# Proteins in pooled type II fibers from untrained women's skeletal muscle [1-399 of 2797]

Fast-twitch type II fibers were dissected from skeletal muscle biopsies of healthy untrained women, typed by myosin heavy chain isoform, and pooled. These fibers generate force quickly and rely largely on glycolysis. The biopsies were taken before an 8-week resistance training programme.

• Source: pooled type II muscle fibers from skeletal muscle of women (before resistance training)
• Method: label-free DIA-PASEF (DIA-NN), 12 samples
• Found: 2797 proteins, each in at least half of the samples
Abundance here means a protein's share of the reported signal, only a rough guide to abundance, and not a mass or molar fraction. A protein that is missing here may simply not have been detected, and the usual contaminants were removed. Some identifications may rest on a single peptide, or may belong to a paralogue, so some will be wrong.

Rank,Gene,Description,Abundance (%),Found in
1,MYH2,Myosin-2,2.6,12/12
2,TPM1,Tropomyosin alpha-1 chain,2.3,12/12
3,MYL1,"Myosin light chain 1/3, skeletal muscle isoform",2.2,12/12
4,TNNT3,"Troponin T, fast skeletal muscle",2.1,12/12
5,HBA1,Hemoglobin subunit alpha,2.1,12/12
6,MB,Myoglobin,2,12/12
7,ACTA1,"Actin, alpha skeletal muscle",1.9,12/12
8,MYL11,Myosin regulatory light chain 11,1.7,12/12
9,CKM,Creatine kinase M-type,1.6,12/12
10,PYGM,"Glycogen phosphorylase, muscle form",1.6,12/12
11,HBB,Hemoglobin subunit beta,1.4,12/12
12,LDHA,L-lactate dehydrogenase A chain,1.3,12/12
13,GAPDH,Glyceraldehyde-3-phosphate dehydrogenase,1.3,12/12
14,ACTN2,Alpha-actinin-2,1.3,12/12
15,ALDOA,Fructose-bisphosphate aldolase A,1.2,12/12
16,CA3,Carbonic anhydrase 3,1.1,12/12
17,ALB,Albumin,1,12/12
18,ATP2A1,Sarcoplasmic/endoplasmic reticulum calcium ATPase 1,0.91,12/12
19,PGK1,Phosphoglycerate kinase 1,0.89,12/12
20,MDH2,"Malate dehydrogenase, mitochondrial",0.83,12/12
21,TNNI2,"Troponin I, fast skeletal muscle",0.81,12/12
22,FABP3,"Fatty acid-binding protein, heart",0.78,12/12
23,PGM1,Phosphoglucomutase-1,0.77,12/12
24,ATP5F1B,"ATP synthase F(1) complex subunit beta, mitochondrial",0.73,12/12
25,SLC25A4,ADP/ATP translocase 1,0.71,12/12
26,ENO2,Gamma-enolase,0.71,12/12
27,MYBPC1,"Myosin-binding protein C, slow-type",0.68,12/12
28,ACTA2,"Actin, aortic smooth muscle",0.67,12/12
29,MYH4,Myosin-4,0.66,12/12
30,PKM,Pyruvate kinase PKM,0.64,12/12
31,MYH1,Myosin-1,0.61,12/12
32,HSPB1,Heat shock protein beta-1,0.61,12/12
33,FHL1,Four and a half LIM domains protein 1,0.57,12/12
34,ENO3,Beta-enolase,0.57,12/12
35,PGAM2,Phosphoglycerate mutase 2,0.57,12/12
36,CRYAB,Alpha-crystallin B chain,0.55,12/12
37,MYOM2,Myomesin-2,0.54,12/12
38,MDH1,"Malate dehydrogenase, cytoplasmic",0.52,12/12
39,DES,Desmin,0.51,12/12
40,TNNC2,"Troponin C, skeletal muscle",0.5,12/12
41,CKMT2,"Creatine kinase S-type, mitochondrial",0.5,12/12
42,AK1,Adenylate kinase isoenzyme 1,0.48,12/12
43,TPM2,Tropomyosin beta chain,0.47,12/12
44,MYOM1,Myomesin-1,0.47,12/12
45,TPI1,Triosephosphate isomerase,0.46,12/12
46,KLHL41,Kelch-like protein 41,0.45,12/12
47,GOT1,"Aspartate aminotransferase, cytoplasmic",0.41,12/12
48,MYBPC2,"Myosin-binding protein C, fast-type",0.39,12/12
49,LGALS1,Galectin-1,0.38,12/12
50,AKR1B1,Aldo-keto reductase family 1 member B1,0.36,12/12
51,MYH7,Myosin-7,0.36,12/12
52,GATAD2B,Transcriptional repressor p66-beta,0.35,12/12
53,FLNC,Filamin-C,0.35,12/12
54,PFKM,"ATP-dependent 6-phosphofructokinase, muscle type",0.34,12/12
55,PDLIM3,PDZ and LIM domain protein 3,0.33,12/12
56,CASQ1,Calsequestrin-1,0.33,12/12
57,COX5B,"Cytochrome c oxidase subunit 5B, mitochondrial",0.32,12/12
58,HSPA8,Heat shock cognate 71 kDa protein,0.32,12/12
59,CMBL,Carboxymethylenebutenolidase homolog,0.32,12/12
60,NIPSNAP2,Protein NipSnap homolog 2,0.32,12/12
61,COX6B1,Cytochrome c oxidase subunit 6B1,0.31,12/12
62,ATP5F1A,"ATP synthase F(1) complex subunit alpha, mitochondrial",0.3,12/12
63,GPI,Glucose-6-phosphate isomerase,0.29,12/12
64,PYGB,"Glycogen phosphorylase, brain form",0.29,12/12
65,IDH2,"Isocitrate dehydrogenase [NADP], mitochondrial",0.28,12/12
66,ACTN3,Alpha-actinin-3,0.28,12/12
67,AGL,Glycogen debranching enzyme,0.28,12/12
68,NEB,Nebulin,0.27,12/12
69,PRDX6,Peroxiredoxin-6,0.27,12/12
70,TRIM72,Tripartite motif-containing protein 72,0.27,12/12
71,PDLIM5,PDZ and LIM domain protein 5,0.27,12/12
72,HSPA1A,Heat shock 70 kDa protein 1A,0.26,12/12
73,ANXA6,Annexin A6,0.26,12/12
74,THOC2,THO complex subunit 2,0.25,12/12
75,COX4I1,"Cytochrome c oxidase subunit 4 isoform 1, mitochondrial",0.25,12/12
76,KSR2,Kinase suppressor of Ras 2,0.23,12/12
77,TTN,Titin,0.23,12/12
78,EEF1A2,Elongation factor 1-alpha 2,0.23,12/12
79,OGDH,2-oxoglutarate dehydrogenase complex component E1,0.21,12/12
80,CS,"Citrate synthase, mitochondrial",0.21,12/12
81,ATP5MF,"ATP synthase F(0) complex subunit f, mitochondrial",0.21,12/12
82,ACADM,"Medium-chain specific acyl-CoA dehydrogenase, mitochondrial",0.2,12/12
83,PADI2,Protein-arginine deiminase type-2,0.2,12/12
84,CA2,Carbonic anhydrase 2,0.19,12/12
85,IGHG1,Immunoglobulin heavy constant gamma 1,0.19,12/12
86,SRL,Sarcalumenin,0.19,12/12
87,ENO1,Alpha-enolase,0.19,12/12
88,PRDX3,"Thioredoxin-dependent peroxide reductase, mitochondrial",0.19,12/12
89,ATP5PB,"ATP synthase peripheral stalk subunit b, mitochondrial",0.18,12/12
90,LDB3,LIM domain-binding protein 3,0.18,12/12
91,YWHAE,14-3-3 protein epsilon,0.18,12/12
92,NDUFA13,NADH dehydrogenase [ubiquinone] 1 alpha subcomplex subunit 13,0.18,12/12
93,CFL2,Cofilin-2,0.18,12/12
94,PRDX2,Peroxiredoxin-2,0.18,12/12
95,DBI,Acyl-CoA-binding protein,0.18,12/12
96,GLO1,Lactoylglutathione lyase,0.18,12/12
97,GPD1,"Glycerol-3-phosphate dehydrogenase [NAD(+)], cytoplasmic",0.17,12/12
98,VDAC1,Non-selective voltage-gated ion channel VDAC1,0.17,12/12
99,IGKC,Immunoglobulin kappa constant,0.17,12/12
100,NDUFA8,NADH dehydrogenase [ubiquinone] 1 alpha subcomplex subunit 8,0.17,12/12
101,PEBP1,Phosphatidylethanolamine-binding protein 1,0.16,12/12
102,MYL2,"Myosin regulatory light chain 2, ventricular/cardiac muscle isoform",0.16,12/12
103,ACO2,"Aconitate hydratase, mitochondrial",0.16,12/12
104,AMPD1,AMP deaminase 1,0.16,12/12
105,H4C1,Histone H4,0.16,12/12
106,MYH7B,Myosin-7B,0.16,12/12
107,PDHA1,"Pyruvate dehydrogenase E1 component subunit alpha, somatic form, mitochondrial",0.16,12/12
108,CA1,Carbonic anhydrase 1,0.16,12/12
109,PDHB,"Pyruvate dehydrogenase E1 component subunit beta, mitochondrial",0.16,12/12
110,ANKRD2,Ankyrin repeat domain-containing protein 2,0.16,12/12
111,TUBB4B,Tubulin beta-4B chain,0.15,12/12
112,NDUFAB1,"Acyl carrier protein, mitochondrial",0.15,12/12
113,NDUFS1,"NADH-ubiquinone oxidoreductase 75 kDa subunit, mitochondrial",0.15,12/12
114,MT-CO2,Cytochrome c oxidase subunit 2,0.15,12/12
115,MYOT,Myotilin,0.15,12/12
116,PRUNE1,Exopolyphosphatase PRUNE1,0.15,12/12
117,UQCRC1,"Cytochrome b-c1 complex subunit 1, mitochondrial",0.15,12/12
118,NDUFS8,"NADH dehydrogenase [ubiquinone] iron-sulfur protein 8, mitochondrial",0.15,12/12
119,MYH3,Myosin-3,0.14,12/12
120,HSPD1,"60 kDa heat shock protein, mitochondrial",0.14,12/12
121,PPIA,Peptidyl-prolyl cis-trans isomerase A,0.14,12/12
122,GOT2,"Aspartate aminotransferase, mitochondrial",0.14,12/12
123,TCAP,Telethonin,0.14,12/12
124,FBP2,"Fructose-1,6-bisphosphatase isozyme 2",0.14,12/12
125,HSPB6,Heat shock protein beta-6,0.14,12/12
126,SOD1,Superoxide dismutase [Cu-Zn],0.14,12/12
127,ATP5PF,"ATP synthase peripheral stalk subunit F6, mitochondrial",0.14,12/12
128,ATP5F1C,"ATP synthase F(1) complex subunit gamma, mitochondrial",0.14,12/12
129,ACTB,"Actin, cytoplasmic 1",0.14,12/12
130,SLC25A3,Solute carrier family 25 member 3,0.13,12/12
131,TPM3,Tropomyosin alpha-3 chain,0.13,12/12
132,MYL3,Myosin light chain 3,0.13,12/12
133,CASQ2,Calsequestrin-2,0.13,12/12
134,TF,Serotransferrin,0.13,12/12
135,PDLIM7,PDZ and LIM domain protein 7,0.13,12/12
136,HBD,Hemoglobin subunit delta,0.13,12/12
137,GSTO1,Glutathione S-transferase omega-1,0.13,12/12
138,UQCRB,Cytochrome b-c1 complex subunit 7,0.13,12/12
139,ALDH3A2,Aldehyde dehydrogenase family 3 member A2,0.13,12/12
140,PRDX1,Peroxiredoxin-1,0.13,12/12
141,MYOZ1,Myozenin-1,0.12,12/12
142,UQCRC2,"Cytochrome b-c1 complex subunit 2, mitochondrial",0.12,12/12
143,SH3BGR,SH3 domain-binding glutamic acid-rich protein,0.12,12/12
144,SEL1L3,Protein sel-1 homolog 3,0.12,12/12
145,HADHB,"Trifunctional enzyme subunit beta, mitochondrial",0.12,12/12
146,SOD2,"Superoxide dismutase [Mn], mitochondrial",0.12,12/12
147,CD9,CD9 antigen,0.12,12/12
148,DLAT,"Dihydrolipoyllysine-residue acetyltransferase component of pyruvate dehydrogenase complex, mitochondrial",0.12,12/12
149,VDAC3,Non-selective voltage-gated ion channel VDAC3,0.12,12/12
150,ATP5PD,"ATP synthase peripheral stalk subunit d, mitochondrial",0.12,12/12
151,CAPZA2,F-actin-capping protein subunit alpha-2,0.12,12/12
152,MACROD1,ADP-ribose glycohydrolase MACROD1,0.12,12/12
153,PRDX5,"Peroxiredoxin-5, mitochondrial",0.12,12/12
154,GSTP1,Glutathione S-transferase P,0.11,12/12
155,SUCLA2,"Succinate--CoA ligase [ADP-forming] subunit beta, mitochondrial",0.11,12/12
156,ACADVL,"Very long-chain specific acyl-CoA dehydrogenase, mitochondrial",0.11,12/12
157,GSTM2,Glutathione S-transferase Mu 2,0.11,12/12
158,TMOD4,Tropomodulin-4,0.11,12/12
159,HADHA,"Trifunctional enzyme subunit alpha, mitochondrial",0.11,12/12
160,TUBA4A,Tubulin alpha-4A chain,0.11,12/12
161,VDAC2,Non-selective voltage-gated ion channel VDAC2,0.11,12/12
162,P4HB,Protein disulfide-isomerase,0.11,12/12
163,CSRP3,Cysteine and glycine-rich protein 3,0.11,12/12
164,MIF,Macrophage migration inhibitory factor,0.1,12/12
165,COX7A1,"Cytochrome c oxidase subunit 7A1, mitochondrial",0.1,12/12
166,UQCRFS1,"Cytochrome b-c1 complex subunit Rieske, mitochondrial",0.1,12/12
167,UQCRH,"Cytochrome b-c1 complex subunit 6, mitochondrial",0.1,12/12
168,NOSIP,Nitric oxide synthase-interacting protein,0.1,12/12
169,COQ9,"Ubiquinone biosynthesis protein COQ9, mitochondrial",0.1,12/12
170,HSP90AB1,Heat shock protein HSP 90-beta,0.1,12/12
171,RPS27A,Ubiquitin-ribosomal protein eS31 fusion protein,0.1,12/12
172,UGDH,UDP-glucose 6-dehydrogenase,0.1,12/12
173,SDHB,"Succinate dehydrogenase [ubiquinone] iron-sulfur subunit, mitochondrial",0.1,12/12
174,IGHG2,Immunoglobulin heavy constant gamma 2,0.097,12/12
175,C1QBP,"Complement component 1 Q subcomponent-binding protein, mitochondrial",0.096,12/12
176,VIM,Vimentin,0.096,12/12
177,CYC1,"Cytochrome c1, heme protein, mitochondrial",0.095,12/12
178,SERPINA1,Alpha-1-antitrypsin,0.095,12/12
179,SYNRG,Synergin gamma,0.094,12/12
180,COX5A,"Cytochrome c oxidase subunit 5A, mitochondrial",0.094,12/12
181,SYNM,Synemin,0.093,12/12
182,S100A1,Protein S100-A1,0.093,12/12
183,CRAT,Carnitine O-acetyltransferase,0.092,12/12
184,APOA1,Apolipoprotein A-I,0.09,12/12
185,UGP2,UTP--glucose-1-phosphate uridylyltransferase,0.089,12/12
186,ACSL1,Long-chain-fatty-acid--CoA ligase 1,0.089,12/12
187,RPS6KA6,Ribosomal protein S6 kinase alpha-6,0.087,10/12
188,HSPB2,Heat shock protein beta-2,0.085,12/12
189,DLST,"Dihydrolipoyllysine-residue succinyltransferase component of 2-oxoglutarate dehydrogenase complex, mitochondrial",0.085,12/12
190,MSN,Moesin,0.085,12/12
191,NT5C3A,Cytosolic 5'-nucleotidase 3A,0.085,12/12
192,SLC44A2,Choline transporter-like protein 2,0.084,12/12
193,BIN1,Myc box-dependent-interacting protein 1,0.084,12/12
194,HSPB7,Heat shock protein beta-7,0.083,12/12
195,SMPX,Small muscular protein,0.083,12/12
196,NDUFS3,"NADH dehydrogenase [ubiquinone] iron-sulfur protein 3, mitochondrial",0.082,12/12
197,SYNPO2,Synaptopodin-2,0.08,12/12
198,KLHL40,Kelch-like protein 40,0.079,12/12
199,NPEPPS,Puromycin-sensitive aminopeptidase,0.079,12/12
200,DLD,"Dihydrolipoyl dehydrogenase, mitochondrial",0.078,12/12
201,NDUFA9,"NADH dehydrogenase [ubiquinone] 1 alpha subcomplex subunit 9, mitochondrial",0.078,12/12
202,FRMD8,FERM domain-containing protein 8,0.078,12/12
203,ADPRHL1,Inactive ADP-ribosyltransferase ARH2,0.077,12/12
204,ACAT1,"Acetyl-CoA acetyltransferase, mitochondrial",0.077,12/12
205,NDUFB4,NADH dehydrogenase [ubiquinone] 1 beta subcomplex subunit 4,0.077,12/12
206,SUCLG1,"Succinate--CoA ligase [ADP/GDP-forming] subunit alpha, mitochondrial",0.077,12/12
207,ANXA7,Annexin A7,0.077,12/12
208,DDT,D-dopachrome decarboxylase,0.076,12/12
209,UQCR10,Cytochrome b-c1 complex subunit 9,0.075,12/12
210,ACTBL2,Beta-actin-like protein 2,0.075,12/12
211,RAB12,Ras-related protein Rab-12,0.075,12/12
212,SMTN,Smoothelin,0.075,12/12
213,MYH8,Myosin-8,0.074,12/12
214,ESD,S-formylglutathione hydrolase,0.074,12/12
215,DYNLL2,"Dynein light chain 2, cytoplasmic",0.074,12/12
216,GSTM3,Glutathione S-transferase Mu 3,0.073,12/12
217,EEF2,Elongation factor 2,0.071,12/12
218,MYOZ3,Myozenin-3,0.071,12/12
219,TXN,Thioredoxin,0.071,12/12
220,MT-ATP8,ATP synthase F(0) complex subunit 8,0.071,12/12
221,DNAH7,Dynein axonemal heavy chain 7,0.07,12/12
222,NDRG2,Protein NDRG2,0.07,12/12
223,PFKL,"ATP-dependent 6-phosphofructokinase, liver type",0.069,12/12
224,WDR1,WD repeat-containing protein 1,0.069,12/12
225,NDUFB10,NADH dehydrogenase [ubiquinone] 1 beta subcomplex subunit 10,0.069,12/12
226,NDUFA10,"NADH dehydrogenase [ubiquinone] 1 alpha subcomplex subunit 10, mitochondrial",0.069,12/12
227,NDUFV2,"NADH dehydrogenase [ubiquinone] flavoprotein 2, mitochondrial",0.069,12/12
228,ETFA,"Electron transfer flavoprotein subunit alpha, mitochondrial",0.068,12/12
229,SAMM50,Sorting and assembly machinery component 50 homolog,0.067,12/12
230,PCBD2,Pterin-4-alpha-carbinolamine dehydratase 2,0.067,12/12
231,XIRP1,Xin actin-binding repeat-containing protein 1,0.066,12/12
232,PARK7,Parkinson disease protein 7,0.065,12/12
233,DECR1,"2,4-dienoyl-CoA reductase [(3E)-enoyl-CoA-producing], mitochondrial",0.065,12/12
234,HINT1,Adenosine 5'-monophosphoramidase HINT1,0.064,12/12
235,CSTB,Cystatin-B,0.064,12/12
236,COX6C,Cytochrome c oxidase subunit 6C,0.063,12/12
237,ORM1,Alpha-1-acid glycoprotein 1,0.063,12/12
238,LDHB,L-lactate dehydrogenase B chain,0.063,12/12
239,ABHD14B,Putative protein-lysine deacylase ABHD14B,0.063,12/12
240,APIP,Methylthioribulose-1-phosphate dehydratase,0.062,12/12
241,IMMT,MICOS complex subunit MIC60,0.061,12/12
242,CD59,CD59 glycoprotein,0.06,12/12
243,COQ8A,"Atypical kinase COQ8A, mitochondrial",0.06,12/12
244,SLC35E2B,Solute carrier family 35 member E2B,0.059,12/12
245,PLEC,Plectin,0.059,12/12
246,GYS1,"Glycogen [starch] synthase, muscle",0.059,12/12
247,HSPA2,Heat shock-related 70 kDa protein 2,0.059,12/12
248,LMCD1,LIM and cysteine-rich domains protein 1,0.058,12/12
249,AAMDC,Mth938 domain-containing protein,0.058,12/12
250,ACOT2,"Acyl-coenzyme A thioesterase 2, mitochondrial",0.058,12/12
251,ANXA5,Annexin A5,0.058,12/12
252,ATP5ME,"ATP synthase F(0) complex subunit e, mitochondrial",0.058,12/12
253,SAR1B,Small COPII coat GTPase SAR1B,0.058,12/12
254,SART3,"Spliceosome associated factor 3, U4/U6 recycling protein",0.058,12/12
255,NME2,Nucleoside diphosphate kinase B,0.057,12/12
256,CISD1,CDGSH iron-sulfur domain-containing protein 1,0.057,12/12
257,CAPZB,F-actin-capping protein subunit beta,0.057,12/12
258,HADH,"Hydroxyacyl-coenzyme A dehydrogenase, mitochondrial",0.057,12/12
259,TUFM,"Elongation factor Tu, mitochondrial",0.057,12/12
260,COX6A2,"Cytochrome c oxidase subunit 6A2, mitochondrial",0.056,12/12
261,ATP5MK,"ATP synthase F(0) complex subunit k, mitochondrial",0.056,12/12
262,FKBP3,Peptidyl-prolyl cis-trans isomerase FKBP3,0.056,12/12
263,NNT,"NAD(P) transhydrogenase, mitochondrial",0.055,12/12
264,HRC,Sarcoplasmic reticulum histidine-rich calcium-binding protein,0.055,12/12
265,HEBP2,Heme-binding protein 2,0.055,12/12
266,NDUFB3,NADH dehydrogenase [ubiquinone] 1 beta subcomplex subunit 3,0.055,12/12
267,HSPE1,"10 kDa heat shock protein, mitochondrial",0.055,12/12
268,GDI2,Rab GDP dissociation inhibitor beta,0.054,12/12
269,PGK2,Phosphoglycerate kinase 2,0.054,12/12
270,TNNC1,"Troponin C, slow skeletal and cardiac muscles",0.054,12/12
271,HSPA5,Endoplasmic reticulum chaperone BiP,0.054,12/12
272,NDUFA4,Cytochrome c oxidase subunit NDUFA4,0.054,12/12
273,COL6A1,Collagen alpha-1(VI) chain,0.053,12/12
274,CCDC22,Coiled-coil domain-containing protein 22,0.053,11/12
275,SWAP70,Switch-associated protein 70,0.053,12/12
276,PLOD1,"Procollagen-lysine,2-oxoglutarate 5-dioxygenase 1",0.053,12/12
277,YWHAG,14-3-3 protein gamma,0.053,12/12
278,ALDH4A1,"Delta-1-pyrroline-5-carboxylate dehydrogenase, mitochondrial",0.052,12/12
279,NDUFV1,"NADH dehydrogenase [ubiquinone] flavoprotein 1, mitochondrial",0.052,12/12
280,CTSD,Cathepsin D,0.052,12/12
281,FHL3,Four and a half LIM domains protein 3,0.051,12/12
282,HAGH,"Hydroxyacylglutathione hydrolase, mitochondrial",0.051,12/12
283,BLVRB,Flavin reductase (NADPH),0.051,12/12
284,TPT1,Translationally-controlled tumor protein,0.051,12/12
285,CAMK2B,Calcium/calmodulin-dependent protein kinase type II subunit beta,0.051,12/12
286,ACP1,Low molecular weight phosphotyrosine protein phosphatase,0.051,12/12
287,ACYP2,Acylphosphatase-2,0.05,12/12
288,ANXA2,Annexin A2,0.049,12/12
289,CALM1,Calmodulin-1,0.049,12/12
290,CAMK2G,Calcium/calmodulin-dependent protein kinase type II subunit gamma,0.048,12/12
291,GCC2,GRIP and coiled-coil domain-containing protein 2,0.048,12/12
292,PHPT1,14 kDa phosphohistidine phosphatase,0.048,12/12
293,OBSCN,Obscurin,0.048,12/12
294,HSDL2,Hydroxysteroid dehydrogenase-like protein 2,0.048,12/12
295,ECHS1,"Enoyl-CoA hydratase, mitochondrial",0.048,12/12
296,XIRP2,Xin actin-binding repeat-containing protein 2,0.047,12/12
297,UQCR11,Cytochrome b-c1 complex subunit 10,0.047,12/12
298,IGLC2,Immunoglobulin lambda constant 2,0.047,12/12
299,HNRNPDL,Heterogeneous nuclear ribonucleoprotein D-like,0.046,12/12
300,ATP5PO,"ATP synthase peripheral stalk subunit OSCP, mitochondrial",0.046,12/12
301,CYB5B,Cytochrome b5 type B,0.046,12/12
302,ARHGDIA,Rho GDP-dissociation inhibitor 1,0.046,12/12
303,RTN4,Reticulon-4,0.046,12/12
304,HP,Haptoglobin,0.045,12/12
305,S100A9,Protein S100-A9,0.045,12/12
306,MYBPH,Myosin-binding protein H,0.045,12/12
307,RNH1,Ribonuclease inhibitor,0.045,12/12
308,SDHA,"Succinate dehydrogenase [ubiquinone] flavoprotein subunit, mitochondrial",0.045,12/12
309,SELENBP1,Methanethiol oxidase,0.045,12/12
310,DAG1,Dystroglycan 1,0.045,12/12
311,TALDO1,Transaldolase,0.044,12/12
312,SLC25A12,"Electrogenic aspartate/glutamate antiporter SLC25A12, mitochondrial",0.044,12/12
313,HSP90AA1,Heat shock protein HSP 90-alpha,0.044,12/12
314,SLC25A11,Mitochondrial 2-oxoglutarate/malate carrier protein,0.044,12/12
315,RAB1B,Ras-related protein Rab-1B,0.044,12/12
316,H2BC12,Histone H2B type 1-K,0.044,12/12
317,PFN1,Profilin-1,0.044,12/12
318,DYSF,Dysferlin,0.044,12/12
319,UQCRQ,Cytochrome b-c1 complex subunit 8,0.044,12/12
320,SMYD1,Histone-lysine N-methyltransferase SMYD1,0.043,12/12
321,STIP1,Stress-induced-phosphoprotein 1,0.043,12/12
322,PRKAR1A,cAMP-dependent protein kinase type I-alpha regulatory subunit,0.043,12/12
323,HSPA9,"Stress-70 protein, mitochondrial",0.043,12/12
324,RYR1,Ryanodine receptor 1,0.043,12/12
325,LUM,Lumican,0.042,12/12
326,BSG,Basigin,0.042,12/12
327,CKB,Creatine kinase B-type,0.042,12/12
328,HNRNPA2B1,Heterogeneous nuclear ribonucleoproteins A2/B1,0.042,12/12
329,NUTF2,Nuclear transport factor 2,0.042,12/12
330,PACSIN3,Protein kinase C and casein kinase substrate in neurons protein 3,0.041,12/12
331,ECH1,"Delta(3,5)-Delta(2,4)-dienoyl-CoA isomerase, mitochondrial",0.041,12/12
332,NRAP,Nebulin-related-anchoring protein,0.041,12/12
333,EIF5A,Eukaryotic translation initiation factor 5A-1,0.041,12/12
334,GATD3B,"Putative glutamine amidotransferase-like class 1 domain-containing protein 3B, mitochondrial",0.041,12/12
335,MYH13,Myosin-13,0.041,12/12
336,NDUFS4,"NADH dehydrogenase [ubiquinone] iron-sulfur protein 4, mitochondrial",0.04,12/12
337,CA8,Carbonic anhydrase-related protein,0.04,12/12
338,COL6A3,Collagen alpha-3(VI) chain,0.04,12/12
339,NDUFA5,NADH dehydrogenase [ubiquinone] 1 alpha subcomplex subunit 5,0.04,12/12
340,EEF1G,Elongation factor 1-gamma,0.04,12/12
341,DDAH1,"N(G),N(G)-dimethylarginine dimethylaminohydrolase 1",0.04,12/12
342,PSMA1,Proteasome subunit alpha type-1,0.04,12/12
343,ALDH1A1,Aldehyde dehydrogenase 1A1,0.04,12/12
344,BLMH,Bleomycin hydrolase,0.039,12/12
345,GYG1,Glycogenin-1,0.039,12/12
346,PCMT1,Protein-L-isoaspartate(D-aspartate) O-methyltransferase,0.039,12/12
347,TUBB,Tubulin beta chain,0.039,12/12
348,UBA1,Ubiquitin-like modifier-activating enzyme 1,0.039,12/12
349,IGHA1,Immunoglobulin heavy constant alpha 1,0.039,12/12
350,RPS12,Small ribosomal subunit protein eS12,0.039,12/12
351,NDUFB9,NADH dehydrogenase [ubiquinone] 1 beta subcomplex subunit 9,0.039,12/12
352,KPNA4,Importin subunit alpha-3,0.039,12/12
353,FABP4,"Fatty acid-binding protein, adipocyte",0.039,12/12
354,LRPPRC,"Leucine-rich PPR motif-containing protein, mitochondrial",0.038,12/12
355,CACNB1,Voltage-dependent L-type calcium channel subunit beta-1,0.038,12/12
356,LMNA,Prelamin-A/C,0.038,12/12
357,NAP1L4,Nucleosome assembly protein 1-like 4,0.038,12/12
358,DUSP3,Dual specificity protein phosphatase 3,0.038,12/12
359,CAMK2D,Calcium/calmodulin-dependent protein kinase type II subunit delta,0.038,12/12
360,VAPB,Vesicle-associated membrane protein-associated protein B/C,0.038,12/12
361,GSTT1,Glutathione S-transferase theta-1,0.038,11/12
362,FTH1,Ferritin heavy chain,0.037,12/12
363,LMNB2,Lamin-B2,0.037,12/12
364,ACADS,"Short-chain specific acyl-CoA dehydrogenase, mitochondrial",0.037,12/12
365,CYB5R3,NADH-cytochrome b5 reductase 3,0.037,12/12
366,BANF1,Barrier-to-autointegration factor,0.037,12/12
367,NDUFS7,"NADH dehydrogenase [ubiquinone] iron-sulfur protein 7, mitochondrial",0.037,12/12
368,MYOM3,Myomesin-3,0.037,12/12
369,PHB1,Prohibitin 1,0.036,12/12
370,BAG3,BAG family molecular chaperone regulator 3,0.036,12/12
371,PREP,Prolyl endopeptidase,0.036,12/12
372,HSPG2,Basement membrane-specific heparan sulfate proteoglycan core protein,0.036,12/12
373,CYCS,Cytochrome c,0.036,12/12
374,COQ3,"Ubiquinone biosynthesis O-methyltransferase, mitochondrial",0.036,12/12
375,RPLP2,Large ribosomal subunit protein P2,0.036,12/12
376,ALDH9A1,4-trimethylaminobutyraldehyde dehydrogenase,0.035,12/12
377,CALU,Calumenin,0.035,12/12
378,PSMB1,Proteasome subunit beta type-1,0.035,12/12
379,PHKG1,"Phosphorylase b kinase gamma catalytic chain, skeletal muscle/heart isoform",0.035,12/12
380,TXNDC17,Thioredoxin domain-containing protein 17,0.035,12/12
381,CAMK2A,Calcium/calmodulin-dependent protein kinase type II subunit alpha,0.035,12/12
382,FARSB,Phenylalanine--tRNA ligase beta subunit,0.034,12/12
383,NDUFA7,NADH dehydrogenase [ubiquinone] 1 alpha subcomplex subunit 7,0.034,12/12
384,PSMA5,Proteasome subunit alpha type-5,0.034,12/12
385,MYLK2,"Myosin light chain kinase 2, skeletal/cardiac muscle",0.034,12/12
386,RCC1,Regulator of chromosome condensation,0.034,11/12
387,ECI1,"Enoyl-CoA delta isomerase 1, mitochondrial",0.034,12/12
388,CAT,Catalase,0.034,12/12
389,CBR1,Carbonyl reductase [NADPH] 1,0.034,12/12
390,STBD1,Starch-binding domain-containing protein 1,0.034,12/12
391,ADSL,Adenylosuccinate lyase,0.034,12/12
392,RTN2,Reticulon-2,0.033,12/12
393,PHB2,Prohibitin-2,0.033,12/12
394,EPHX1,Epoxide hydrolase 1,0.033,12/12
395,ALDH1L1,Cytosolic 10-formyltetrahydrofolate dehydrogenase,0.033,12/12
396,NDUFS5,NADH dehydrogenase [ubiquinone] iron-sulfur protein 5,0.033,12/12
397,RAB11B,Ras-related protein Rab-11B,0.033,12/12
398,MLH3,DNA mismatch repair protein Mlh3,0.033,12/12
399,PPP2R1A,Serine/threonine-protein phosphatase 2A 65 kDa regulatory subunit A alpha isoform,0.032,12/12

Fast myosin MYH2, fast troponins and MYL1/MYL11 head the list, together with the fast calcium pump ATP2A1 and glycolytic enzymes such as LDHA, GAPDH and aldolase A. Hemoglobin and albumin come from blood in the biopsy.